## Danio rerio pter (N-acetyltaurine hydrolase)

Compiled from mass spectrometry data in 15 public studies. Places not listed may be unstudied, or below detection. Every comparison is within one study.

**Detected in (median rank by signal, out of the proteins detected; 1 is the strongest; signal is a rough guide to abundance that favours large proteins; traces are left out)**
  gastrointestinal tract [#47 of 1700 (1 study)]
  gut [#74 of 480 (1 study)]
  retina [#290 of 1300 (1 study)]
  ventricle [#570 of 5000 (1 study)]
  atrium [#670 of 5300 (1 study)]
  liver [#560 of 3000 (2 studies, 450 to 670)]
  sperm [#1100 of 4700 (1 study)]
  brain [#540 of 800 (1 study)]
  eye [#1100 of 2700 (1 study)]
  PAC2 cells [#1800 of 6400 (1 study)]
  larva [#2000 of 6000 (1 study)]
  endothelial cells [#1300 of 2000 (1 study)]
  larval trunk [#2800 of 5700 (1 study)]
  embryo [#3100 of 5700 (2 studies, 990 to 5300)]

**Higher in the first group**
  day 14 (stationary phase) vs day 8 (exponential phase) [zebrafish PAC2 embryonic cell line cultured cells]: 1.7x (n=4)
  day 28 (late stationary phase) vs day 4 (early exponential phase) [zebrafish PAC2 embryonic cell line cultured cells]: 2.2x (n=3)
  day 18 (early stationary phase) vs day 7 (mid-exponential phase) [zebrafish PAC2 embryonic cell line cultured cells]: 2.3x (n=3)